# Oryctolagus cuniculus ETF1 (Eukaryotic peptide chain release factor subunit 1) [P62497]

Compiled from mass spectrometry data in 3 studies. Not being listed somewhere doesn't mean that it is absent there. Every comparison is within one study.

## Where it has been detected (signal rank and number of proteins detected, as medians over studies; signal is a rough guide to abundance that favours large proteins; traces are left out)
- adipose-derived mesenchymal stem cells: rank 360 of 1800 (1 study)
- heart left ventricle: rank 1300 of 4300 (1 study)
- liver (Oryctolagus cuniculus with Rabbit haemorrhagic disease virus): rank 830 of 1200 (1 study)